## Mannosylglycoprotein endo-beta-mannosidase (EBM), Arabidopsis thaliana [Q75W54]

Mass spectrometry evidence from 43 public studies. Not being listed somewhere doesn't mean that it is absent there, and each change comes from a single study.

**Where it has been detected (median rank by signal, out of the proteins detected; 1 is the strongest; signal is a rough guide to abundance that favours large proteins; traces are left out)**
  seed | rank 640 of 4600 (2 studies, 620 to 660)
  leaf epidermis | rank 700 of 3700 (1 study)
  leaf epidermis (Arabidopsis thaliana with Fusarium graminearum) | rank 690 of 3600 (1 study)
  root | rank 1600 of 5700 (6 studies, 1300 to 2500)
  seedling | rank 1500 of 4300 (17 studies, middle half 1400 to 2100)
  leaf | rank 1300 of 3100 (6 studies, 280 to 2200)
  whole plant | rank 1700 of 4600 (5 studies, 1200 to 2800)
  shoot | rank 1800 of 4400 (5 studies, 1700 to 2400)
  rosette | rank 2200 of 4600 (2 studies, 2100 to 2200)

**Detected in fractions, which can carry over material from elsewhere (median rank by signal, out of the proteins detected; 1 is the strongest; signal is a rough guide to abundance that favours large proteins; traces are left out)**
  leaf, ammonium sulfate fraction | rank 100 of 1300 (1 study)
  leaf apoplast, apoplastic fluid | rank 250 of 1800 (1 study)
  leaf, apoplastic fluid | rank 220 of 1300 (1 study)
  leaf, cell wall | rank 310 of 2300 (1 study)
  leaf apoplast, apoplastic fluid (Arabidopsis thaliana with Albugo laibachii) | rank 300 of 2000 (1 study)
  leaf apoplast, apoplastic fluid (Arabidopsis thaliana with Albugo candida) | rank 370 of 2000 (1 study)
  hypocotyl, cytosol | rank 720 of 2900 (1 study)
  seed, monosomes | rank 1100 of 6300 (1 study)
  seed, polysomes | rank 1400 of 5300 (1 study)

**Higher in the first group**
  seeds of Arabidopsis thaliana accession Cvi-0 vs seeds of Arabidopsis thaliana accession Col-0 | Cvi-0 vs Col-0, imbibed seeds, monosomal fraction | 4.9-fold (n=3)
  seeds of Arabidopsis thaliana accession Cvi-0 vs seeds of Arabidopsis thaliana accession Col-0 | Cvi-0 vs Col-0, imbibed seeds, polysomal fraction | 3.9-fold (n=3)
  3-day-old Arabidopsis thaliana seedlings | bpg2-2 mutant vs wild type | 1.6-fold (n=3)
  3-day-old Arabidopsis thaliana seedlings | bpg2 mutant with heterozygous uS10c deletion vs wild type | 1.6-fold (n=3)
  Arabidopsis thaliana Col-0 plants | carbon starvation vs control with carbon | 2.3-fold (n=4)
  Arabidopsis thaliana plants | carbon starvation vs control with carbon, in atg5 knockout | 1.8-fold (n=4)
  Arabidopsis thaliana plants | carbon starvation vs control with carbon, in atg7 knockout | 1.7-fold (n=4)